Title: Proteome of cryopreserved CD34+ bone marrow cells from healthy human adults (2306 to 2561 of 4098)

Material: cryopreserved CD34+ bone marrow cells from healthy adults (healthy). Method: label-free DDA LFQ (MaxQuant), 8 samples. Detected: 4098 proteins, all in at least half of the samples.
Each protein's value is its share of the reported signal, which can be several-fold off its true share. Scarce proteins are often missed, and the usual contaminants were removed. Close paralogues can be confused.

{"rank": 2306, "gene": "EPS15L1", "protein name": "Epidermal growth factor receptor substrate 15-like 1", "abundance (ppm)": 24}
{"rank": 2307, "gene": "RAP1A", "protein name": "Ras-related protein Rap-1A", "abundance (ppm)": 24}
{"rank": 2308, "gene": "ELF1", "protein name": "ETS-related transcription factor Elf-1", "abundance (ppm)": 24}
{"rank": 2309, "gene": "INF2", "protein name": "Inverted formin-2", "abundance (ppm)": 24}
{"rank": 2310, "gene": "LAMTOR4", "protein name": "Ragulator complex protein LAMTOR4", "abundance (ppm)": 24}
{"rank": 2311, "gene": "PPOX", "protein name": "Protoporphyrinogen oxidase", "abundance (ppm)": 24}
{"rank": 2312, "gene": "GOLGB1", "protein name": "Golgin subfamily B member 1", "abundance (ppm)": 24}
{"rank": 2313, "gene": "PUM1", "protein name": "Pumilio homolog 1", "abundance (ppm)": 24}
{"rank": 2314, "gene": "GIGYF2", "protein name": "GRB10-interacting GYF protein 2", "abundance (ppm)": 24}
{"rank": 2315, "gene": "PLCG2", "protein name": "1-phosphatidylinositol 4,5-bisphosphate phosphodiesterase gamma-2", "abundance (ppm)": 24}
{"rank": 2316, "gene": "RBX1", "protein name": "E3 ubiquitin-protein ligase RBX1", "abundance (ppm)": 24}
{"rank": 2317, "gene": "MRPL11", "protein name": "Large ribosomal subunit protein uL11m", "abundance (ppm)": 24}
{"rank": 2318, "gene": "HBS1L", "protein name": "HBS1-like protein", "abundance (ppm)": 24}
{"rank": 2319, "gene": "PPIL3", "protein name": "Peptidyl-prolyl cis-trans isomerase-like 3", "abundance (ppm)": 24}
{"rank": 2320, "gene": "VAC14", "protein name": "Protein VAC14 homolog", "abundance (ppm)": 24}
{"rank": 2321, "gene": "CENPV", "protein name": "Centromere protein V", "abundance (ppm)": 24}
{"rank": 2322, "gene": "PBDC1", "protein name": "Protein PBDC1", "abundance (ppm)": 24}
{"rank": 2323, "gene": "ATP6V1F", "protein name": "V-type proton ATPase subunit F", "abundance (ppm)": 24}
{"rank": 2324, "gene": "CYFIP2", "protein name": "Cytoplasmic FMR1-interacting protein 2", "abundance (ppm)": 24}
{"rank": 2325, "gene": "MORC3", "protein name": "MORC family CW-type zinc finger protein 3", "abundance (ppm)": 24}
{"rank": 2326, "gene": "ACSL5", "protein name": "Long-chain-fatty-acid--CoA ligase 5", "abundance (ppm)": 24}
{"rank": 2327, "gene": "PTRH2", "protein name": "Peptidyl-tRNA hydrolase 2, mitochondrial", "abundance (ppm)": 24}
{"rank": 2328, "gene": "ELOVL5", "protein name": "Very long chain fatty acid elongase 5", "abundance (ppm)": 24}
{"rank": 2329, "gene": "ALG5", "protein name": "Dolichyl-phosphate beta-glucosyltransferase", "abundance (ppm)": 24}
{"rank": 2330, "gene": "SP1", "protein name": "Transcription factor Sp1", "abundance (ppm)": 24}
{"rank": 2331, "gene": "EXOSC9", "protein name": "Exosome complex component RRP45", "abundance (ppm)": 24}
{"rank": 2332, "gene": "VAPB", "protein name": "Vesicle-associated membrane protein-associated protein B/C", "abundance (ppm)": 24}
{"rank": 2333, "gene": "TM9SF4", "protein name": "Transmembrane 9 superfamily member 4", "abundance (ppm)": 23}
{"rank": 2334, "gene": "ZC3H18", "protein name": "Zinc finger CCCH domain-containing protein 18", "abundance (ppm)": 23}
{"rank": 2335, "gene": "CREBBP", "protein name": "CREB-binding protein", "abundance (ppm)": 23}
{"rank": 2336, "gene": "BMS1", "protein name": "Ribosome biogenesis protein BMS1 homolog", "abundance (ppm)": 23}
{"rank": 2337, "gene": "KPNA2", "protein name": "Importin subunit alpha-1", "abundance (ppm)": 23}
{"rank": 2338, "gene": "GCLC", "protein name": "Glutamate--cysteine ligase catalytic subunit", "abundance (ppm)": 23}
{"rank": 2339, "gene": "SULT1A4/SULT1A3", "protein name": "Sulfotransferase 1A4", "abundance (ppm)": 23}
{"rank": 2340, "gene": "RBM15", "protein name": "RNA-binding protein 15", "abundance (ppm)": 23}
{"rank": 2341, "gene": "PPP1R12A", "protein name": "Protein phosphatase 1 regulatory subunit 12A", "abundance (ppm)": 23}
{"rank": 2342, "gene": "MRPL4", "protein name": "Large ribosomal subunit protein uL4m", "abundance (ppm)": 23}
{"rank": 2343, "gene": "KRR1", "protein name": "KRR1 small subunit processome component homolog", "abundance (ppm)": 23}
{"rank": 2344, "gene": "FUCA1", "protein name": "Tissue alpha-L-fucosidase", "abundance (ppm)": 23}
{"rank": 2345, "gene": "PSMG2", "protein name": "Proteasome assembly chaperone 2", "abundance (ppm)": 23}
{"rank": 2346, "gene": "MFF", "protein name": "Mitochondrial fission factor", "abundance (ppm)": 23}
{"rank": 2347, "gene": "CUL2", "protein name": "Cullin-2", "abundance (ppm)": 23}
{"rank": 2348, "gene": "TRMT61A", "protein name": "tRNA (adenine(58)-N(1))-methyltransferase catalytic subunit TRMT61A", "abundance (ppm)": 23}
{"rank": 2349, "gene": "PLCB2", "protein name": "1-phosphatidylinositol 4,5-bisphosphate phosphodiesterase beta-2", "abundance (ppm)": 23}
{"rank": 2350, "gene": "IMP3", "protein name": "U3 small nucleolar ribonucleoprotein protein IMP3", "abundance (ppm)": 23}
{"rank": 2351, "gene": "IAH1", "protein name": "Isoamyl acetate-hydrolyzing esterase 1 homolog", "abundance (ppm)": 23}
{"rank": 2352, "gene": "FDXR", "protein name": "NADPH:adrenodoxin oxidoreductase, mitochondrial", "abundance (ppm)": 23}
{"rank": 2353, "gene": "MMUT", "protein name": "Methylmalonyl-CoA mutase, mitochondrial", "abundance (ppm)": 23}
{"rank": 2354, "gene": "TMA16", "protein name": "Translation machinery-associated protein 16", "abundance (ppm)": 23}
{"rank": 2355, "gene": "SAFB2", "protein name": "Scaffold attachment factor B2", "abundance (ppm)": 23}
{"rank": 2356, "gene": "DIAPH2", "protein name": "Protein diaphanous homolog 2", "abundance (ppm)": 23}
{"rank": 2357, "gene": "LGALS12", "protein name": "Galectin-12", "abundance (ppm)": 23}
{"rank": 2358, "gene": "WAPL", "protein name": "Wings apart-like protein homolog", "abundance (ppm)": 23}
{"rank": 2359, "gene": "SCRN1", "protein name": "Secernin-1", "abundance (ppm)": 23}
{"rank": 2360, "gene": "ALOX5AP", "protein name": "Arachidonate 5-lipoxygenase-activating protein", "abundance (ppm)": 23}
{"rank": 2361, "gene": "FTSJ3", "protein name": "pre-rRNA 2'-O-ribose RNA methyltransferase FTSJ3", "abundance (ppm)": 22}
{"rank": 2362, "gene": "PPIE", "protein name": "Peptidyl-prolyl cis-trans isomerase E", "abundance (ppm)": 22}
{"rank": 2363, "gene": "YTHDC1", "protein name": "YTH domain-containing protein 1", "abundance (ppm)": 22}
{"rank": 2364, "gene": "UTP15", "protein name": "U3 small nucleolar RNA-associated protein 15 homolog", "abundance (ppm)": 22}
{"rank": 2365, "gene": "ALG1", "protein name": "Chitobiosyldiphosphodolichol beta-mannosyltransferase", "abundance (ppm)": 22}
{"rank": 2366, "gene": "NGDN", "protein name": "Neuroguidin", "abundance (ppm)": 22}
{"rank": 2367, "gene": "TFG", "protein name": "Protein TFG", "abundance (ppm)": 22}
{"rank": 2368, "gene": "DDX41", "protein name": "Probable ATP-dependent RNA helicase DDX41", "abundance (ppm)": 22}
{"rank": 2369, "gene": "TOM1", "protein name": "Target of Myb1 membrane trafficking protein", "abundance (ppm)": 22}
{"rank": 2370, "gene": "MRPL49", "protein name": "Large ribosomal subunit protein mL49", "abundance (ppm)": 22}
{"rank": 2371, "gene": "TTC1", "protein name": "Tetratricopeptide repeat protein 1", "abundance (ppm)": 22}
{"rank": 2372, "gene": "ELOVL1", "protein name": "Very long chain fatty acid elongase 1", "abundance (ppm)": 22}
{"rank": 2373, "gene": "GTF3C1", "protein name": "General transcription factor 3C polypeptide 1", "abundance (ppm)": 22}
{"rank": 2374, "gene": "UTP18", "protein name": "U3 small nucleolar RNA-associated protein 18 homolog", "abundance (ppm)": 22}
{"rank": 2375, "gene": "CHD8", "protein name": "Chromodomain-helicase-DNA-binding protein 8", "abundance (ppm)": 22}
{"rank": 2376, "gene": "EXOSC4", "protein name": "Exosome complex component RRP41", "abundance (ppm)": 22}
{"rank": 2377, "gene": "EIF2B3", "protein name": "Translation initiation factor eIF2B subunit gamma", "abundance (ppm)": 22}
{"rank": 2378, "gene": "NCAPD2", "protein name": "Condensin complex subunit 1", "abundance (ppm)": 22}
{"rank": 2379, "gene": "NRAS", "protein name": "GTPase NRas", "abundance (ppm)": 22}
{"rank": 2380, "gene": "PTRHD1", "protein name": "Putative peptidyl-tRNA hydrolase PTRHD1", "abundance (ppm)": 22}
{"rank": 2381, "gene": "OXA1L", "protein name": "Mitochondrial inner membrane protein OXA1L", "abundance (ppm)": 22}
{"rank": 2382, "gene": "AAAS", "protein name": "Aladin", "abundance (ppm)": 22}
{"rank": 2383, "gene": "CHRAC1", "protein name": "Chromatin accessibility complex protein 1", "abundance (ppm)": 22}
{"rank": 2384, "gene": "JPT2", "protein name": "Jupiter microtubule associated homolog 2", "abundance (ppm)": 22}
{"rank": 2385, "gene": "TMEM205", "protein name": "Transmembrane protein 205", "abundance (ppm)": 22}
{"rank": 2386, "gene": "TRMT1L", "protein name": "tRNA (guanine(27)-N(2))-dimethyltransferase", "abundance (ppm)": 22}
{"rank": 2387, "gene": "SARS2", "protein name": "Serine--tRNA ligase, mitochondrial", "abundance (ppm)": 22}
{"rank": 2388, "gene": "MYG1", "protein name": "MYG1 exonuclease", "abundance (ppm)": 22}
{"rank": 2389, "gene": "NTPCR", "protein name": "Cancer-related nucleoside-triphosphatase", "abundance (ppm)": 22}
{"rank": 2390, "gene": "SLC25A40", "protein name": "Mitochondrial glutathione transporter SLC25A40", "abundance (ppm)": 22}
{"rank": 2391, "gene": "CMTR1", "protein name": "Cap-specific mRNA (nucleoside-2'-O-)-methyltransferase 1", "abundance (ppm)": 22}
{"rank": 2392, "gene": "EXOC3", "protein name": "Exocyst complex component 3", "abundance (ppm)": 22}
{"rank": 2393, "gene": "MBD1", "protein name": "Methyl-CpG-binding domain protein 1", "abundance (ppm)": 22}
{"rank": 2394, "gene": "DOK3", "protein name": "Docking protein 3", "abundance (ppm)": 22}
{"rank": 2395, "gene": "CWC27", "protein name": "Spliceosome-associated protein CWC27 homolog", "abundance (ppm)": 22}
{"rank": 2396, "gene": "ACAP2", "protein name": "Arf-GAP with coiled-coil, ANK repeat and PH domain-containing protein 2", "abundance (ppm)": 22}
{"rank": 2397, "gene": "MT-ATP8", "protein name": "ATP synthase F(0) complex subunit 8", "abundance (ppm)": 22}
{"rank": 2398, "gene": "MRPS30", "protein name": "Large ribosomal subunit protein mL65", "abundance (ppm)": 21}
{"rank": 2399, "gene": "THOC5", "protein name": "THO complex subunit 5", "abundance (ppm)": 21}
{"rank": 2400, "gene": "NDUFA6", "protein name": "NADH dehydrogenase [ubiquinone] 1 alpha subcomplex subunit 6", "abundance (ppm)": 21}
{"rank": 2401, "gene": "NDUFA3", "protein name": "NADH dehydrogenase [ubiquinone] 1 alpha subcomplex subunit 3", "abundance (ppm)": 21}
{"rank": 2402, "gene": "LHPP", "protein name": "Phospholysine phosphohistidine inorganic pyrophosphate phosphatase", "abundance (ppm)": 21}
{"rank": 2403, "gene": "NOL10", "protein name": "Nucleolar protein 10", "abundance (ppm)": 21}
{"rank": 2404, "gene": "CCDC12", "protein name": "Coiled-coil domain-containing protein 12", "abundance (ppm)": 21}
{"rank": 2405, "gene": "GMFB", "protein name": "Glia maturation factor beta", "abundance (ppm)": 21}
{"rank": 2406, "gene": "SKIC3", "protein name": "Superkiller complex protein 3", "abundance (ppm)": 21}
{"rank": 2407, "gene": "NUP43", "protein name": "Nucleoporin Nup43", "abundance (ppm)": 21}
{"rank": 2408, "gene": "FN3KRP", "protein name": "Ketosamine-3-kinase", "abundance (ppm)": 21}
{"rank": 2409, "gene": "PPIG", "protein name": "Peptidyl-prolyl cis-trans isomerase G", "abundance (ppm)": 21}
{"rank": 2410, "gene": "RBM27", "protein name": "RNA-binding protein 27", "abundance (ppm)": 21}
{"rank": 2411, "gene": "GBA1", "protein name": "Lysosomal acid glucosylceramidase", "abundance (ppm)": 21}
{"rank": 2412, "gene": "IGHG4", "protein name": "Immunoglobulin heavy constant gamma 4", "abundance (ppm)": 21}
{"rank": 2413, "gene": "LDB1", "protein name": "LIM domain-binding protein 1", "abundance (ppm)": 21}
{"rank": 2414, "gene": "RTF1", "protein name": "RNA polymerase-associated protein RTF1 homolog", "abundance (ppm)": 21}
{"rank": 2415, "gene": "TXNRD2", "protein name": "Thioredoxin reductase 2, mitochondrial", "abundance (ppm)": 21}
{"rank": 2416, "gene": "RNF20", "protein name": "E3 ubiquitin-protein ligase BRE1A", "abundance (ppm)": 21}
{"rank": 2417, "gene": "CYB5A", "protein name": "Cytochrome b5", "abundance (ppm)": 21}
{"rank": 2418, "gene": "SAP30BP", "protein name": "SAP30-binding protein", "abundance (ppm)": 21}
{"rank": 2419, "gene": "MRPL41", "protein name": "Large ribosomal subunit protein mL41", "abundance (ppm)": 21}
{"rank": 2420, "gene": "HMG20A", "protein name": "High mobility group protein 20A", "abundance (ppm)": 21}
{"rank": 2421, "gene": "CNOT9", "protein name": "CCR4-NOT transcription complex subunit 9", "abundance (ppm)": 21}
{"rank": 2422, "gene": "AATF", "protein name": "Protein AATF", "abundance (ppm)": 21}
{"rank": 2423, "gene": "IGKV3-20", "protein name": "Immunoglobulin kappa variable 3-20", "abundance (ppm)": 21}
{"rank": 2424, "gene": "SPAG7", "protein name": "Sperm-associated antigen 7", "abundance (ppm)": 21}
{"rank": 2425, "gene": "KGD4", "protein name": "Alpha-ketoglutarate dehydrogenase component 4", "abundance (ppm)": 21}
{"rank": 2426, "gene": "RPL7L1", "protein name": "Ribosomal protein uL30-like", "abundance (ppm)": 21}
{"rank": 2427, "gene": "CIAO1", "protein name": "Probable cytosolic iron-sulfur protein assembly protein CIAO1", "abundance (ppm)": 21}
{"rank": 2428, "gene": "NIF3L1", "protein name": "NIF3-like protein 1", "abundance (ppm)": 21}
{"rank": 2429, "gene": "CD99", "protein name": "CD99 antigen", "abundance (ppm)": 21}
{"rank": 2430, "gene": "SLC33A1", "protein name": "Acetyl-coenzyme A transporter 1", "abundance (ppm)": 21}
{"rank": 2431, "gene": "TGFB1", "protein name": "Transforming growth factor beta-1 proprotein", "abundance (ppm)": 21}
{"rank": 2432, "gene": "MRPL38", "protein name": "Large ribosomal subunit protein mL38", "abundance (ppm)": 21}
{"rank": 2433, "gene": "ZNF22", "protein name": "Zinc finger protein 22", "abundance (ppm)": 21}
{"rank": 2434, "gene": "RNF2", "protein name": "E3 ubiquitin-protein ligase RING2", "abundance (ppm)": 20}
{"rank": 2435, "gene": "NOL11", "protein name": "Nucleolar protein 11", "abundance (ppm)": 20}
{"rank": 2436, "gene": "CRAT", "protein name": "Carnitine O-acetyltransferase", "abundance (ppm)": 20}
{"rank": 2437, "gene": "CMBL", "protein name": "Carboxymethylenebutenolidase homolog", "abundance (ppm)": 20}
{"rank": 2438, "gene": "ATP6V1C1", "protein name": "V-type proton ATPase subunit C 1", "abundance (ppm)": 20}
{"rank": 2439, "gene": "RBBP5", "protein name": "Retinoblastoma-binding protein 5", "abundance (ppm)": 20}
{"rank": 2440, "gene": "ASF1B", "protein name": "Histone chaperone ASF1B", "abundance (ppm)": 20}
{"rank": 2441, "gene": "BAZ1A", "protein name": "Bromodomain adjacent to zinc finger domain protein 1A", "abundance (ppm)": 20}
{"rank": 2442, "gene": "MRPS7", "protein name": "Small ribosomal subunit protein uS7m", "abundance (ppm)": 20}
{"rank": 2443, "gene": "CRNKL1", "protein name": "Crooked neck-like protein 1", "abundance (ppm)": 20}
{"rank": 2444, "gene": "IDE", "protein name": "Insulin-degrading enzyme", "abundance (ppm)": 20}
{"rank": 2445, "gene": "PSMD9", "protein name": "26S proteasome non-ATPase regulatory subunit 9", "abundance (ppm)": 20}
{"rank": 2446, "gene": "FES", "protein name": "Tyrosine-protein kinase Fes/Fps", "abundance (ppm)": 20}
{"rank": 2447, "gene": "PKN1", "protein name": "Serine/threonine-protein kinase N1", "abundance (ppm)": 20}
{"rank": 2448, "gene": "CTSW", "protein name": "Cathepsin W", "abundance (ppm)": 20}
{"rank": 2449, "gene": "SMC6", "protein name": "Structural maintenance of chromosomes protein 6", "abundance (ppm)": 20}
{"rank": 2450, "gene": "EHD3", "protein name": "EH domain-containing protein 3", "abundance (ppm)": 20}
{"rank": 2451, "gene": "TUBGCP2", "protein name": "Gamma-tubulin complex component 2", "abundance (ppm)": 20}
{"rank": 2452, "gene": "UBE2V2", "protein name": "Ubiquitin-conjugating enzyme E2 variant 2", "abundance (ppm)": 20}
{"rank": 2453, "gene": "BLM", "protein name": "RecQ-like DNA helicase BLM", "abundance (ppm)": 20}
{"rank": 2454, "gene": "NBAS", "protein name": "NBAS subunit of NRZ tethering complex", "abundance (ppm)": 20}
{"rank": 2455, "gene": "RCN2", "protein name": "Reticulocalbin-2", "abundance (ppm)": 20}
{"rank": 2456, "gene": "PHKA2", "protein name": "Phosphorylase b kinase regulatory subunit alpha, liver isoform", "abundance (ppm)": 20}
{"rank": 2457, "gene": "SNX12", "protein name": "Sorting nexin-12", "abundance (ppm)": 20}
{"rank": 2458, "gene": "NAGA", "protein name": "Alpha-N-acetylgalactosaminidase", "abundance (ppm)": 20}
{"rank": 2459, "gene": "CFAP20", "protein name": "Cilia- and flagella-associated protein 20", "abundance (ppm)": 20}
{"rank": 2460, "gene": "HEMGN", "protein name": "Hemogen", "abundance (ppm)": 20}
{"rank": 2461, "gene": "HMGN3", "protein name": "High mobility group nucleosome-binding domain-containing protein 3", "abundance (ppm)": 20}
{"rank": 2462, "gene": "BROX", "protein name": "BRO1 domain-containing protein BROX", "abundance (ppm)": 20}
{"rank": 2463, "gene": "NELFA", "protein name": "Negative elongation factor A", "abundance (ppm)": 20}
{"rank": 2464, "gene": "EIF2B4", "protein name": "Translation initiation factor eIF2B subunit delta", "abundance (ppm)": 20}
{"rank": 2465, "gene": "RIOX2", "protein name": "Ribosomal oxygenase 2", "abundance (ppm)": 20}
{"rank": 2466, "gene": "RAB37", "protein name": "Ras-related protein Rab-37", "abundance (ppm)": 20}
{"rank": 2467, "gene": "RNF40", "protein name": "E3 ubiquitin-protein ligase BRE1B", "abundance (ppm)": 20}
{"rank": 2468, "gene": "PPID", "protein name": "Peptidyl-prolyl cis-trans isomerase D", "abundance (ppm)": 20}
{"rank": 2469, "gene": "MPC1", "protein name": "Mitochondrial pyruvate carrier 1", "abundance (ppm)": 20}
{"rank": 2470, "gene": "PRRC2C", "protein name": "Protein PRRC2C", "abundance (ppm)": 20}
{"rank": 2471, "gene": "PPP4R2", "protein name": "Serine/threonine-protein phosphatase 4 regulatory subunit 2", "abundance (ppm)": 20}
{"rank": 2472, "gene": "LAMTOR5", "protein name": "Ragulator complex protein LAMTOR5", "abundance (ppm)": 20}
{"rank": 2473, "gene": "TIAL1", "protein name": "Nucleolysin TIAR", "abundance (ppm)": 20}
{"rank": 2474, "gene": "AGPAT5", "protein name": "1-acyl-sn-glycerol-3-phosphate acyltransferase epsilon", "abundance (ppm)": 20}
{"rank": 2475, "gene": "AGTRAP", "protein name": "Type-1 angiotensin II receptor-associated protein", "abundance (ppm)": 20}
{"rank": 2476, "gene": "PYCR2", "protein name": "Pyrroline-5-carboxylate reductase 2", "abundance (ppm)": 20}
{"rank": 2477, "gene": "ICAM2", "protein name": "Intercellular adhesion molecule 2", "abundance (ppm)": 20}
{"rank": 2478, "gene": "GIMAP1", "protein name": "GTPase IMAP family member 1", "abundance (ppm)": 20}
{"rank": 2479, "gene": "CDC40", "protein name": "Pre-mRNA-processing factor 17", "abundance (ppm)": 20}
{"rank": 2480, "gene": "RAB3GAP2", "protein name": "Rab3 GTPase-activating protein non-catalytic subunit", "abundance (ppm)": 20}
{"rank": 2481, "gene": "ZMIZ1", "protein name": "Zinc finger MIZ domain-containing protein 1", "abundance (ppm)": 19}
{"rank": 2482, "gene": "ASPSCR1", "protein name": "Tether containing UBX domain for GLUT4", "abundance (ppm)": 19}
{"rank": 2483, "gene": "DCTN3", "protein name": "Dynactin subunit 3", "abundance (ppm)": 19}
{"rank": 2484, "gene": "PPP2R5A", "protein name": "Serine/threonine-protein phosphatase 2A 56 kDa regulatory subunit alpha isoform", "abundance (ppm)": 19}
{"rank": 2485, "gene": "MFSD10", "protein name": "Major facilitator superfamily domain-containing protein 10", "abundance (ppm)": 19}
{"rank": 2486, "gene": "LIPA", "protein name": "Lysosomal acid lipase/cholesteryl ester hydrolase", "abundance (ppm)": 19}
{"rank": 2487, "gene": "FAF1", "protein name": "FAS-associated factor 1", "abundance (ppm)": 19}
{"rank": 2488, "gene": "DNTTIP2", "protein name": "Deoxynucleotidyltransferase terminal-interacting protein 2", "abundance (ppm)": 19}
{"rank": 2489, "gene": "EXOC1", "protein name": "Exocyst complex component 1", "abundance (ppm)": 19}
{"rank": 2490, "gene": "RAB5A", "protein name": "Ras-related protein Rab-5A", "abundance (ppm)": 19}
{"rank": 2491, "gene": "NUBP2", "protein name": "Cytosolic Fe-S cluster assembly factor NUBP2", "abundance (ppm)": 19}
{"rank": 2492, "gene": "GPX7", "protein name": "Glutathione peroxidase 7", "abundance (ppm)": 19}
{"rank": 2493, "gene": "MEPCE", "protein name": "7SK snRNA methylphosphate capping enzyme", "abundance (ppm)": 19}
{"rank": 2494, "gene": "ZC3HC1", "protein name": "Zinc finger C3HC-type protein 1", "abundance (ppm)": 19}
{"rank": 2495, "gene": "TRIM23/ARL4C", "protein name": "E3 ubiquitin-protein ligase TRIM23", "abundance (ppm)": 19}
{"rank": 2496, "gene": "CERS2", "protein name": "Ceramide synthase 2", "abundance (ppm)": 19}
{"rank": 2497, "gene": "SKIC2", "protein name": "Superkiller complex protein 2", "abundance (ppm)": 19}
{"rank": 2498, "gene": "SPART", "protein name": "Spartin", "abundance (ppm)": 19}
{"rank": 2499, "gene": "NELFE", "protein name": "Negative elongation factor E", "abundance (ppm)": 19}
{"rank": 2500, "gene": "CMTM5", "protein name": "CKLF-like MARVEL transmembrane domain-containing protein 5", "abundance (ppm)": 19}
{"rank": 2501, "gene": "UBE3A", "protein name": "Ubiquitin-protein ligase E3A", "abundance (ppm)": 19}
{"rank": 2502, "gene": "EXOC2", "protein name": "Exocyst complex component 2", "abundance (ppm)": 19}
{"rank": 2503, "gene": "SCO1", "protein name": "Protein SCO1 homolog, mitochondrial", "abundance (ppm)": 19}
{"rank": 2504, "gene": "SMC5", "protein name": "Structural maintenance of chromosomes protein 5", "abundance (ppm)": 19}
{"rank": 2505, "gene": "NRBP1", "protein name": "Nuclear receptor-binding protein", "abundance (ppm)": 19}
{"rank": 2506, "gene": "SIGMAR1", "protein name": "Sigma non-opioid intracellular receptor 1", "abundance (ppm)": 19}
{"rank": 2507, "gene": "MRPL54", "protein name": "Large ribosomal subunit protein mL54", "abundance (ppm)": 19}
{"rank": 2508, "gene": "COQ5", "protein name": "2-methoxy-6-polyprenyl-1,4-benzoquinol methylase, mitochondrial", "abundance (ppm)": 19}
{"rank": 2509, "gene": "SMG1", "protein name": "Serine/threonine-protein kinase SMG1", "abundance (ppm)": 19}
{"rank": 2510, "gene": "RNMT", "protein name": "mRNA cap guanine-N(7) methyltransferase", "abundance (ppm)": 19}
{"rank": 2511, "gene": "AKAP8L", "protein name": "A-kinase anchor protein 8-like", "abundance (ppm)": 19}
{"rank": 2512, "gene": "MRPL14", "protein name": "Large ribosomal subunit protein uL14m", "abundance (ppm)": 19}
{"rank": 2513, "gene": "MRPS17", "protein name": "Small ribosomal subunit protein uS17m", "abundance (ppm)": 19}
{"rank": 2514, "gene": "LARS2", "protein name": "Leucine--tRNA ligase, mitochondrial", "abundance (ppm)": 19}
{"rank": 2515, "gene": "P4HA1", "protein name": "Prolyl 4-hydroxylase subunit alpha-1", "abundance (ppm)": 19}
{"rank": 2516, "gene": "JPT1", "protein name": "Jupiter microtubule associated homolog 1", "abundance (ppm)": 19}
{"rank": 2517, "gene": "PRKAR2B", "protein name": "cAMP-dependent protein kinase type II-beta regulatory subunit", "abundance (ppm)": 19}
{"rank": 2518, "gene": "ZC3H14", "protein name": "Zinc finger CCCH domain-containing protein 14", "abundance (ppm)": 19}
{"rank": 2519, "gene": "DDX56", "protein name": "Probable ATP-dependent RNA helicase DDX56", "abundance (ppm)": 19}
{"rank": 2520, "gene": "NIT1", "protein name": "Deaminated glutathione amidase", "abundance (ppm)": 19}
{"rank": 2521, "gene": "MRPL47", "protein name": "Large ribosomal subunit protein uL29m", "abundance (ppm)": 19}
{"rank": 2522, "gene": "CDS2", "protein name": "Phosphatidate cytidylyltransferase 2", "abundance (ppm)": 19}
{"rank": 2523, "gene": "SPRYD4", "protein name": "SPRY domain-containing protein 4", "abundance (ppm)": 19}
{"rank": 2524, "gene": "PPP1R21", "protein name": "Protein phosphatase 1 regulatory subunit 21", "abundance (ppm)": 19}
{"rank": 2525, "gene": "TIMM8A", "protein name": "Mitochondrial import inner membrane translocase subunit Tim8 A", "abundance (ppm)": 19}
{"rank": 2526, "gene": "BST1", "protein name": "ADP-ribosyl cyclase/cyclic ADP-ribose hydrolase 2", "abundance (ppm)": 19}
{"rank": 2527, "gene": "MAPK3", "protein name": "Mitogen-activated protein kinase 3", "abundance (ppm)": 19}
{"rank": 2528, "gene": "RCL1", "protein name": "RNA 3'-terminal phosphate cyclase-like protein", "abundance (ppm)": 19}
{"rank": 2529, "gene": "NRF1", "protein name": "Nuclear respiratory factor 1", "abundance (ppm)": 19}
{"rank": 2530, "gene": "CELF1", "protein name": "CUGBP Elav-like family member 1", "abundance (ppm)": 19}
{"rank": 2531, "gene": "LRCH4", "protein name": "Leucine-rich repeat and calponin homology domain-containing protein 4", "abundance (ppm)": 19}
{"rank": 2532, "gene": "DBT", "protein name": "Lipoamide acyltransferase component of branched-chain alpha-keto acid dehydrogenase complex, mitochondrial", "abundance (ppm)": 18}
{"rank": 2533, "gene": "ALDH3A2", "protein name": "Aldehyde dehydrogenase family 3 member A2", "abundance (ppm)": 18}
{"rank": 2534, "gene": "AKAP9", "protein name": "A-kinase anchor protein 9", "abundance (ppm)": 18}
{"rank": 2535, "gene": "RPS27L", "protein name": "Ribosomal protein eS27-like", "abundance (ppm)": 18}
{"rank": 2536, "gene": "CA2", "protein name": "Carbonic anhydrase 2", "abundance (ppm)": 18}
{"rank": 2537, "gene": "NUDT3", "protein name": "Diphosphoinositol polyphosphate phosphohydrolase 1", "abundance (ppm)": 18}
{"rank": 2538, "gene": "DNAJC5", "protein name": "DnaJ homolog subfamily C member 5", "abundance (ppm)": 18}
{"rank": 2539, "gene": "MPG", "protein name": "DNA-3-methyladenine glycosylase", "abundance (ppm)": 18}
{"rank": 2540, "gene": "IMPDH1", "protein name": "Inosine-5'-monophosphate dehydrogenase 1", "abundance (ppm)": 18}
{"rank": 2541, "gene": "VPS25", "protein name": "Vacuolar protein-sorting-associated protein 25", "abundance (ppm)": 18}
{"rank": 2542, "gene": "TP53RK", "protein name": "EKC/KEOPS complex subunit TP53RK", "abundance (ppm)": 18}
{"rank": 2543, "gene": "TBL2", "protein name": "Transducin beta-like protein 2", "abundance (ppm)": 18}
{"rank": 2544, "gene": "NCBP3", "protein name": "Nuclear cap-binding protein subunit 3", "abundance (ppm)": 18}
{"rank": 2545, "gene": "PNKP", "protein name": "Bifunctional polynucleotide phosphatase/kinase", "abundance (ppm)": 18}
{"rank": 2546, "gene": "PPWD1", "protein name": "Peptidylprolyl isomerase domain and WD repeat-containing protein 1", "abundance (ppm)": 18}
{"rank": 2547, "gene": "PURB", "protein name": "Transcriptional regulator protein Pur-beta", "abundance (ppm)": 18}
{"rank": 2548, "gene": "ARHGAP17", "protein name": "Rho GTPase-activating protein 17", "abundance (ppm)": 18}
{"rank": 2549, "gene": "GEMIN5", "protein name": "Gem-associated protein 5", "abundance (ppm)": 18}
{"rank": 2550, "gene": "PIK3CD", "protein name": "Phosphatidylinositol 4,5-bisphosphate 3-kinase catalytic subunit delta isoform", "abundance (ppm)": 18}
{"rank": 2551, "gene": "ABCF2", "protein name": "ATP-binding cassette sub-family F member 2", "abundance (ppm)": 18}
{"rank": 2552, "gene": "GMPR2", "protein name": "GMP reductase 2", "abundance (ppm)": 18}
{"rank": 2553, "gene": "ADD3", "protein name": "Gamma-adducin", "abundance (ppm)": 18}
{"rank": 2554, "gene": "INTS1", "protein name": "Integrator complex subunit 1", "abundance (ppm)": 18}
{"rank": 2555, "gene": "TMEM256", "protein name": "Transmembrane protein 256", "abundance (ppm)": 18}
{"rank": 2556, "gene": "CASP2", "protein name": "Caspase-2", "abundance (ppm)": 18}
{"rank": 2557, "gene": "MRPL16", "protein name": "Large ribosomal subunit protein uL16m", "abundance (ppm)": 18}
{"rank": 2558, "gene": "GPKOW", "protein name": "G-patch domain and KOW motifs-containing protein", "abundance (ppm)": 18}
{"rank": 2559, "gene": "EIF1B", "protein name": "Eukaryotic translation initiation factor 1b", "abundance (ppm)": 18}
{"rank": 2560, "gene": "POLR2L", "protein name": "DNA-directed RNA polymerases I, II, and III subunit RPABC5", "abundance (ppm)": 18}
{"rank": 2561, "gene": "SYNGR2", "protein name": "Synaptogyrin-2", "abundance (ppm)": 18}